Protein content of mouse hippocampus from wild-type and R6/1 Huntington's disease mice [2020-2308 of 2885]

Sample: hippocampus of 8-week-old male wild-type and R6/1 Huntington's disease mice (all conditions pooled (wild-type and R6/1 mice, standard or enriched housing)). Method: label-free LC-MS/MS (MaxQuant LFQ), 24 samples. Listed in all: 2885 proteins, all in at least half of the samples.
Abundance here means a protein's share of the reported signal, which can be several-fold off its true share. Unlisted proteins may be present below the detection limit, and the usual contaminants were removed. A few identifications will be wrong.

| rank | gene | name | amount (ppm) |
| --- | --- | --- | --- |
| 2020 | Mug1 | Murinoglobulin-1 | 23 |
| 2021 | Pfdn4 | Prefoldin subunit 4 | 23 |
| 2022 | Eif3j1/Eif3j2 | Eukaryotic translation initiation factor 3 subunit J-A | 23 |
| 2023 | Oplah | 5-oxoprolinase | 23 |
| 2024 | Abcb8 | Mitochondrial potassium channel ATP-binding subunit | 23 |
| 2025 | Exoc6b | Exocyst complex component 6B | 23 |
| 2026 | Synrg | Synergin gamma | 23 |
| 2027 | Tmem33 | Transmembrane protein 33 | 23 |
| 2028 | Atp1b3 | Sodium/potassium-transporting ATPase subunit beta-3 | 23 |
| 2029 | Dnajb4 | DnaJ homolog subfamily B member 4 | 22 |
| 2030 | Rcc2 | Protein RCC2 | 22 |
| 2031 | Ppif | Peptidyl-prolyl cis-trans isomerase F, mitochondrial | 22 |
| 2032 | Wdr54 | WD repeat-containing protein 54 | 22 |
| 2033 | Ccdc6 | Coiled-coil domain-containing protein 6 | 22 |
| 2034 | Rap2a | Ras-related protein Rap-2a | 22 |
| 2035 | Arhgap32 | Rho GTPase-activating protein 32 | 22 |
| 2036 | Aimp2 | Aminoacyl tRNA synthase complex-interacting multifunctional protein 2 | 22 |
| 2037 | Ubxn1 | UBX domain-containing protein 1 | 22 |
| 2038 | Dbt | Lipoamide acyltransferase component of branched-chain alpha-keto acid dehydrogenase complex, mitochondrial | 22 |
| 2039 | Thrap3 | Thyroid hormone receptor-associated protein 3 | 22 |
| 2040 | Nudcd3 | NudC domain-containing protein 3 | 22 |
| 2041 | Rab39b | Ras-related protein Rab-39B | 22 |
| 2042 | Eps15 | Epidermal growth factor receptor substrate 15 | 22 |
| 2043 | Ahsg | Alpha-2-HS-glycoprotein | 22 |
| 2044 | Nmral1 | NmrA-like family domain-containing protein 1 | 22 |
| 2045 | C1qc | Complement C1q subcomponent subunit C | 22 |
| 2046 | Dagla | Diacylglycerol lipase-alpha | 22 |
| 2047 | Fam136a | Protein FAM136A | 22 |
| 2048 | Hpx | Hemopexin | 22 |
| 2049 | Pdk1 | [Pyruvate dehydrogenase (acetyl-transferring)] kinase isozyme 1, mitochondrial | 22 |
| 2050 | Rabgap1 | Rab GTPase-activating protein 1 | 22 |
| 2051 | Homer3 | Homer protein homolog 3 | 22 |
| 2052 | Rin1 | Ras and Rab interactor 1 | 22 |
| 2053 | Kras | GTPase KRas | 22 |
| 2054 | Tomm22 | Mitochondrial import receptor subunit TOM22 homolog | 22 |
| 2055 | Eif2s2 | Eukaryotic translation initiation factor 2 subunit 2 | 22 |
| 2056 | Atp6ap2 | Renin receptor | 22 |
| 2057 | Rac3 | Ras-related C3 botulinum toxin substrate 3 | 22 |
| 2058 | Kcnip4 | Kv channel-interacting protein 4 | 21 |
| 2059 | Olfm1 | Noelin | 21 |
| 2060 | Taok1 | Serine/threonine-protein kinase TAO1 | 21 |
| 2061 | Mboat7 | Membrane-bound acylglycerophosphatidylinositol O-acyltransferase MBOAT7 | 21 |
| 2062 | Vps4a | Vacuolar protein sorting-associated protein 4A | 21 |
| 2063 | Tagln | Transgelin | 21 |
| 2064 | Rbm39 | RNA-binding protein 39 | 21 |
| 2065 | Snx4 | Sorting nexin-4 | 21 |
| 2066 | Nova2 | RNA-binding protein Nova-2 | 21 |
| 2067 | Dnajc8 | DnaJ homolog subfamily C member 8 | 21 |
| 2068 | Luc7l2 | Putative RNA-binding protein Luc7-like 2 | 21 |
| 2069 | Slc7a5 | Large neutral amino acids transporter small subunit 1 | 21 |
| 2070 | Rgs7bp | Regulator of G-protein signaling 7-binding protein | 21 |
| 2071 | Smpd3 | Sphingomyelin phosphodiesterase 3 | 21 |
| 2072 | Nagk | N-acetyl-D-glucosamine kinase | 21 |
| 2073 | Txndc5 | Thioredoxin domain-containing protein 5 | 21 |
| 2074 | Hdhd3 | Haloacid dehalogenase-like hydrolase domain-containing protein 3 | 21 |
| 2075 | Stxbp6 | Syntaxin-binding protein 6 | 21 |
| 2076 | Manf | Mesencephalic astrocyte-derived neurotrophic factor | 21 |
| 2077 | Ddx19a | ATP-dependent RNA helicase DDX19A | 21 |
| 2078 | Hddc3 | Guanosine-3',5'-bis(diphosphate) 3'-pyrophosphohydrolase MESH1 | 21 |
| 2079 | Lyrm4 | LYR motif-containing protein 4 | 21 |
| 2080 | Lypla1 | Acyl-protein thioesterase 1 | 21 |
| 2081 | Rps24 | Small ribosomal subunit protein eS24 | 21 |
| 2082 | Ufc1 | Ubiquitin-fold modifier-conjugating enzyme 1 | 21 |
| 2083 | Tpr | Nucleoprotein TPR | 21 |
| 2084 | Rpl19 | Large ribosomal subunit protein eL19 | 21 |
| 2085 | Rasgrf1 | Ras-specific guanine nucleotide-releasing factor 1 | 21 |
| 2086 | Rbfox3/Rbfox2 | RNA binding protein fox-1 homolog 3 | 21 |
| 2087 | Plcg1 | 1-phosphatidylinositol 4,5-bisphosphate phosphodiesterase gamma-1 | 21 |
| 2088 | Gstm7/Gstm2 | Glutathione S-transferase Mu 7 | 20 |
| 2089 | Cpne2 | Copine-2 | 20 |
| 2090 | Stk32c | Serine/threonine-protein kinase 32C | 20 |
| 2091 | Magi2 | Membrane-associated guanylate kinase, WW and PDZ domain-containing protein 2 | 20 |
| 2092 | Naa15 | N-alpha-acetyltransferase 15, NatA auxiliary subunit | 20 |
| 2093 | Apeh | Acylamino-acid-releasing enzyme | 20 |
| 2094 | Gmppb | Mannose-1-phosphate guanylyltransferase catalytic subunit beta | 20 |
| 2095 | Diras1 | GTP-binding protein Di-Ras1 | 20 |
| 2096 | Timm10b | Mitochondrial import inner membrane translocase subunit Tim10 B | 20 |
| 2097 | Slc25a51 | Mitochondrial nicotinamide adenine dinucleotide transporter SLC25A51 | 20 |
| 2098 | Snrnp70 | U1 small nuclear ribonucleoprotein 70 kDa | 20 |
| 2099 | Carm1 | Histone-arginine methyltransferase CARM1 | 20 |
| 2100 | Slc30a1 | Proton-coupled zinc antiporter SLC30A1 | 20 |
| 2101 | Ap3m1 | AP-3 complex subunit mu-1 | 20 |
| 2102 | Cbs | Cystathionine beta-synthase | 20 |
| 2103 | Qki | KH domain-containing RNA-binding protein QKI | 20 |
| 2104 | Psmd14 | 26S proteasome non-ATPase regulatory subunit 14 | 20 |
| 2105 | Denr | Density-regulated protein | 20 |
| 2106 | Vat1l | Synaptic vesicle membrane protein VAT-1 homolog-like | 20 |
| 2107 | Ttyh3 | Protein tweety homolog 3 | 20 |
| 2108 | Psd | PH and SEC7 domain-containing protein 1 | 20 |
| 2109 | Vcam1 | Vascular cell adhesion protein 1 | 20 |
| 2110 | Plcl2 | Inactive phospholipase C-like protein 2 | 20 |
| 2111 | Ssr4 | Translocon-associated protein subunit delta | 20 |
| 2112 | Ankfy1 | Rabankyrin-5 | 20 |
| 2113 | Shisa7 | Protein shisa-7 | 20 |
| 2114 | Tjp1 | Tight junction protein 1 | 20 |
| 2115 | Ado | 2-aminoethanethiol dioxygenase | 19 |
| 2116 | Zc2hc1a | Zinc finger C2HC domain-containing protein 1A | 19 |
| 2117 | Gmds | GDP-mannose 4,6 dehydratase | 19 |
| 2118 | Nedd4 | E3 ubiquitin-protein ligase NEDD4 | 19 |
| 2119 | Agpat3 | 1-acyl-sn-glycerol-3-phosphate acyltransferase gamma | 19 |
| 2120 | Fahd1 | Oxaloacetate tautomerase FAHD1, mitochondrial | 19 |
| 2121 | Slc9a1 | Sodium/hydrogen exchanger 1 | 19 |
| 2122 | Rab4a | Ras-related protein Rab-4A | 19 |
| 2123 | Psph | Phosphoserine phosphatase | 19 |
| 2124 | Snrpd2 | Small nuclear ribonucleoprotein Sm D2 | 19 |
| 2125 | Suclg2 | Succinate--CoA ligase [GDP-forming] subunit beta, mitochondrial | 19 |
| 2126 | Iqsec3 | IQ motif and SEC7 domain-containing protein 3 | 19 |
| 2127 | L2hgdh | L-2-hydroxyglutarate dehydrogenase, mitochondrial | 19 |
| 2128 | Fam131b | Protein FAM131B | 19 |
| 2129 | Zyx | Zyxin | 19 |
| 2130 | Ptpn9 | Tyrosine-protein phosphatase non-receptor type 9 | 19 |
| 2131 | Pdp1 | [Pyruvate dehydrogenase [acetyl-transferring]]-phosphatase 1, mitochondrial | 19 |
| 2132 | Pithd1 | PITH domain-containing protein 1 | 19 |
| 2133 | Lsm12 | Protein LSM12 | 19 |
| 2134 | Exoc3 | Exocyst complex component 3 | 19 |
| 2135 | Sgsm1 | Small G protein signaling modulator 1 | 19 |
| 2136 | Enpp6 | Glycerophosphocholine cholinephosphodiesterase ENPP6 | 19 |
| 2137 | Entpd2 | Ectonucleoside triphosphate diphosphohydrolase 2 | 19 |
| 2138 | Vps13a | Intermembrane lipid transfer protein VPS13A | 19 |
| 2139 | Arhgap21 | Rho GTPase-activating protein 21 | 19 |
| 2140 | Paip1 | Polyadenylate-binding protein-interacting protein 1 | 19 |
| 2141 | Ide | Insulin-degrading enzyme | 19 |
| 2142 | Copz1 | Coatomer subunit zeta-1 | 19 |
| 2143 | Ppp1r21 | Protein phosphatase 1 regulatory subunit 21 | 19 |
| 2144 | Arl1 | ADP-ribosylation factor-like protein 1 | 19 |
| 2145 | Fam171a2 | Protein FAM171A2 | 19 |
| 2146 | Snx5 | Sorting nexin-5 | 19 |
| 2147 | Trim46 | Tripartite motif-containing protein 46 | 19 |
| 2148 | Lamp1 | Lysosome-associated membrane glycoprotein 1 | 19 |
| 2149 | Sh3glb1 | Endophilin-B1 | 18 |
| 2150 | Elp2 | Elongator complex protein 2 | 18 |
| 2151 | Ranbp3 | Ran-binding protein 3 | 18 |
| 2152 | Habp4 | Intracellular hyaluronan-binding protein 4 | 18 |
| 2153 | Fhl2 | Four and a half LIM domains protein 2 | 18 |
| 2154 | Ptk2 | Focal adhesion kinase 1 | 18 |
| 2155 | Eif1ax/Eif1a | Eukaryotic translation initiation factor 1A, X-chromosomal | 18 |
| 2156 | Dip2b | Disco-interacting protein 2 homolog B | 18 |
| 2157 | Scrn3 | Secernin-3 | 18 |
| 2158 | Tigar | Fructose-2,6-bisphosphatase TIGAR | 18 |
| 2159 | Rundc3a | RUN domain-containing protein 3A | 18 |
| 2160 | Isca2 | Iron-sulfur cluster assembly 2 homolog, mitochondrial | 18 |
| 2161 | Serpinb1a | Leukocyte elastase inhibitor A | 18 |
| 2162 | Mlst8 | Target of rapamycin complex subunit LST8 | 18 |
| 2163 | Cryzl1 | Quinone oxidoreductase-like protein 1 | 18 |
| 2164 | Macrod2 | ADP-ribose glycohydrolase MACROD2 | 18 |
| 2165 | Aip | AH receptor-interacting protein | 18 |
| 2166 | Tra2a | Transformer-2 protein homolog alpha | 18 |
| 2167 | Rangap1 | Ran GTPase-activating protein 1 | 18 |
| 2168 | Stx6 | Syntaxin-6 | 18 |
| 2169 | Bltp3b | Bridge-like lipid transfer protein family member 3B | 18 |
| 2170 | Nrgn | Neurogranin | 18 |
| 2171 | Akr1e2 | 1,5-anhydro-D-fructose reductase | 18 |
| 2172 | Cnpy3 | Protein canopy homolog 3 | 18 |
| 2173 | Pde4d | 3',5'-cyclic-AMP phosphodiesterase 4D | 18 |
| 2174 | Dag1 | Dystroglycan 1 | 18 |
| 2175 | Cpsf6 | Cleavage and polyadenylation specificity factor subunit 6 | 18 |
| 2176 | Pef1 | Peflin | 18 |
| 2177 | Ralgapb | Ral GTPase-activating protein subunit beta | 18 |
| 2178 | Sdhd | Succinate dehydrogenase [ubiquinone] cytochrome b small subunit, mitochondrial | 18 |
| 2179 | Pdlim5 | PDZ and LIM domain protein 5 | 18 |
| 2180 | Dhrs4 | Dehydrogenase/reductase SDR family member 4 | 18 |
| 2181 | Ndufaf3 | NADH dehydrogenase [ubiquinone] 1 alpha subcomplex assembly factor 3 | 18 |
| 2182 | Hsd17b8 | (3R)-3-hydroxyacyl-CoA dehydrogenase | 18 |
| 2183 | Ptprn2 | Receptor-type tyrosine-protein phosphatase N2 | 18 |
| 2184 | Myh11 | Myosin-11 | 17 |
| 2185 | Brinp1 | BMP/retinoic acid-inducible neural-specific protein 1 | 17 |
| 2186 | Tm9sf2 | Transmembrane 9 superfamily member 2 | 17 |
| 2187 | Kif3b | Kinesin-like protein KIF3B | 17 |
| 2188 | Tspan7 | Tetraspanin-7 | 17 |
| 2189 | Aspa | Aspartoacylase | 17 |
| 2190 | Arfgef3 | Brefeldin A-inhibited guanine nucleotide-exchange protein 3 | 17 |
| 2191 | Armt1 | Damage-control phosphatase ARMT1 | 17 |
| 2192 | Sec24b | Sec24-related gene family, member B (S. cerevisiae) | 17 |
| 2193 | Itm2c | Integral membrane protein 2C | 17 |
| 2194 | Pdcd6 | Programmed cell death protein 6 | 17 |
| 2195 | Syap1 | Synapse-associated protein 1 | 17 |
| 2196 | Dhodh | Dihydroorotate dehydrogenase (quinone), mitochondrial | 17 |
| 2197 | Rpl35a | Large ribosomal subunit protein eL33 | 17 |
| 2198 | Asl | Argininosuccinate lyase | 17 |
| 2199 | Nwd2 | NACHT and WD repeat domain-containing protein 2 | 17 |
| 2200 | Stub1 | E3 ubiquitin-protein ligase CHIP | 17 |
| 2201 | Atpaf1 | ATP synthase mitochondrial F1 complex assembly factor 1 | 17 |
| 2202 | Mtch1 | Mitochondrial carrier homolog 1 | 17 |
| 2203 | Crtc1 | CREB-regulated transcription coactivator 1 | 17 |
| 2204 | Osbpl8 | Oxysterol-binding protein-related protein 8 | 17 |
| 2205 | Adss1 | Adenylosuccinate synthetase isozyme 1 | 17 |
| 2206 | Alad | Delta-aminolevulinic acid dehydratase | 17 |
| 2207 | Actl6b | Actin-like protein 6B | 17 |
| 2208 | Neo1 | Neogenin | 17 |
| 2209 | Pmm1 | Phosphomannomutase 1 | 17 |
| 2210 | D430041D05Rik | RIKEN cDNA D430041D05 gene | 17 |
| 2211 | Fyn | Tyrosine-protein kinase Fyn | 17 |
| 2212 | Ahnak | AHNAK nucleoprotein (desmoyokin) | 17 |
| 2213 | Ggps1 | Geranylgeranyl pyrophosphate synthase | 17 |
| 2214 | Ech1 | Delta(3,5)-Delta(2,4)-dienoyl-CoA isomerase, mitochondrial | 17 |
| 2215 | Msra | Mitochondrial peptide methionine sulfoxide reductase | 17 |
| 2216 | Dlgap1 | Disks large-associated protein 1 | 17 |
| 2217 | Faim2 | Protein lifeguard 2 | 17 |
| 2218 | Kctd4 | BTB/POZ domain-containing protein KCTD4 | 17 |
| 2219 | 4931406C07Rik | Ester hydrolase C11orf54 homolog | 17 |
| 2220 | Avl9 | Late secretory pathway protein AVL9 homolog | 17 |
| 2221 | Mblac2 | Acyl-coenzyme A thioesterase MBLAC2 | 17 |
| 2222 | Usp15 | Ubiquitin carboxyl-terminal hydrolase 15 | 17 |
| 2223 | Ddah2 | Putative hydrolase DDAH2 | 17 |
| 2224 | Dcun1d1 | DCN1-like protein 1 | 17 |
| 2225 | Bles03 | UPF0696 protein C11orf68 homolog | 17 |
| 2226 | Gclm | Glutamate--cysteine ligase regulatory subunit | 17 |
| 2227 | Rptor | Regulatory-associated protein of mTOR | 17 |
| 2228 | Tmx3 | Protein disulfide-isomerase TMX3 | 17 |
| 2229 | Pvalb | Parvalbumin alpha | 17 |
| 2230 | Serpina1b | Alpha-1-antitrypsin 1-2 | 17 |
| 2231 | Edc4 | Enhancer of mRNA-decapping protein 4 | 17 |
| 2232 | Prmt8 | Protein arginine N-methyltransferase 8 | 17 |
| 2233 | Rab15 | Ras-related protein Rab-15 | 17 |
| 2234 | Lsm2 | U6 snRNA-associated Sm-like protein LSm2 | 17 |
| 2235 | Ddx42 | ATP-dependent RNA helicase DDX42 | 17 |
| 2236 | Map2k6 | Dual specificity mitogen-activated protein kinase kinase 6 | 16 |
| 2237 | Oxsm | 3-oxoacyl-[acyl-carrier-protein] synthase, mitochondrial | 16 |
| 2238 | Arih1 | E3 ubiquitin-protein ligase ARIH1 | 16 |
| 2239 | Skic8 | Superkiller complex protein 8 | 16 |
| 2240 | Nell2 | Protein kinase C-binding protein NELL2 | 16 |
| 2241 | Snu13 | NHP2-like protein 1 | 16 |
| 2242 | Pgrmc2 | Membrane-associated progesterone receptor component 2 | 16 |
| 2243 | Ylpm1 | YLP motif-containing protein 1 | 16 |
| 2244 | Comt | Catechol O-methyltransferase | 16 |
| 2245 | Bpgm | Bisphosphoglycerate mutase | 16 |
| 2246 | Sarnp | SAP domain-containing ribonucleoprotein | 16 |
| 2247 | Tmed9 | Transmembrane emp24 domain-containing protein 9 | 16 |
| 2248 | Bola1 | BolA-like protein 1 | 16 |
| 2249 | Wipf2 | WAS/WASL-interacting protein family member 2 | 16 |
| 2250 | Sord | Sorbitol dehydrogenase | 16 |
| 2251 | Mark1 | Serine/threonine-protein kinase MARK1 | 16 |
| 2252 | Lztfl1 | Leucine zipper transcription factor-like protein 1 | 16 |
| 2253 | Tanc2 | Protein TANC2 | 16 |
| 2254 | Homer2 | Homer protein homolog 2 | 16 |
| 2255 | Pmpcb | Mitochondrial-processing peptidase subunit beta | 16 |
| 2256 | Clpp | ATP-dependent Clp protease proteolytic subunit, mitochondrial | 16 |
| 2257 | Plcd1 | 1-phosphatidylinositol 4,5-bisphosphate phosphodiesterase delta-1 | 16 |
| 2258 | Washc2 | WASH complex subunit 2 | 16 |
| 2259 | Tagln2 | Transgelin-2 | 16 |
| 2260 | Adrm1 | Proteasomal ubiquitin receptor ADRM1 | 16 |
| 2261 | Sbds | Ribosome maturation protein SBDS | 16 |
| 2262 | Gnb4 | Guanine nucleotide-binding protein subunit beta-4 | 16 |
| 2263 | Ptn | Pleiotrophin | 16 |
| 2264 | Cyld | Ubiquitin carboxyl-terminal hydrolase CYLD | 16 |
| 2265 | Timm8b | Mitochondrial import inner membrane translocase subunit Tim8 B | 16 |
| 2266 | Tubg1/Tubg2 | Tubulin gamma-1 chain | 16 |
| 2267 | Bclaf1 | Bcl-2-associated transcription factor 1 | 16 |
| 2268 | Kpna1 | Importin subunit alpha-5 | 16 |
| 2269 | Slc39a10 | Zinc transporter ZIP10 | 16 |
| 2270 | Mcts1 | Malignant T-cell-amplified sequence 1 | 16 |
| 2271 | Ipo9 | Importin-9 | 16 |
| 2272 | Gfm1 | Elongation factor G, mitochondrial | 16 |
| 2273 | Acss1 | Acetyl-coenzyme A synthetase 2-like, mitochondrial | 16 |
| 2274 | Stim1 | Stromal interaction molecule 1 | 16 |
| 2275 | Sh2d5 | SH2 domain-containing protein 5 | 16 |
| 2276 | Gstz1 | Maleylacetoacetate isomerase | 16 |
| 2277 | Clptm1 | Putative lipid scramblase CLPTM1 | 15 |
| 2278 | Ttc1 | Tetratricopeptide repeat protein 1 | 15 |
| 2279 | Rwdd1 | RWD domain-containing protein 1 | 15 |
| 2280 | Acin1 | Apoptotic chromatin condensation inducer in the nucleus | 15 |
| 2281 | Itm2b | Integral membrane protein 2B | 15 |
| 2282 | Chmp5 | Charged multivesicular body protein 5 | 15 |
| 2283 | Pitpnb | Phosphatidylinositol transfer protein beta isoform | 15 |
| 2284 | Rimoc1 | RAB7A-interacting MON1-CCZ1 complex subunit 1 | 15 |
| 2285 | Arpp19 | cAMP-regulated phosphoprotein 19 | 15 |
| 2286 | Capn1 | Calpain-1 catalytic subunit | 15 |
| 2287 | Hcn2 | Potassium/sodium hyperpolarization-activated cyclic nucleotide-gated channel 2 | 15 |
| 2288 | Cck | Cholecystokinin | 15 |
| 2289 | Acan | Aggrecan core protein | 15 |
| 2290 | Abcd3 | ATP-binding cassette sub-family D member 3 | 15 |
| 2291 | Lman1 | Protein ERGIC-53 | 15 |
| 2292 | Aldh18a1 | Delta-1-pyrroline-5-carboxylate synthase | 15 |
| 2293 | Abhd17b | Alpha/beta hydrolase domain-containing protein 17B | 15 |
| 2294 | Agfg2 | Arf-GAP domain and FG repeat-containing protein 2 | 15 |
| 2295 | Creld1 | Protein disulfide isomerase Creld1 | 15 |
| 2296 | Man2c1 | Alpha-mannosidase 2C1 | 15 |
| 2297 | Pnkd | Probable thioesterase PNKD | 15 |
| 2298 | Spon1 | Spondin-1 | 15 |
| 2299 | Tmx1 | Thioredoxin-related transmembrane protein 1 | 15 |
| 2300 | Vac14 | Protein VAC14 homolog | 15 |
| 2301 | Serpina1e | Alpha-1-antitrypsin 1-5 | 15 |
| 2302 | Edf1 | Endothelial differentiation-related factor 1 | 15 |
| 2303 | Cnn3 | Calponin-3 | 15 |
| 2304 | Dcakd | Dephospho-CoA kinase domain-containing protein | 15 |
| 2305 | EPHB2 | Ephrin type-B receptor 2 | 15 |
| 2306 | Dgki | Diacylglycerol kinase iota | 15 |
| 2307 | Ptrh2 | Peptidyl-tRNA hydrolase 2, mitochondrial | 15 |
| 2308 | Cpt1a | Carnitine O-palmitoyltransferase 1, liver isoform | 15 |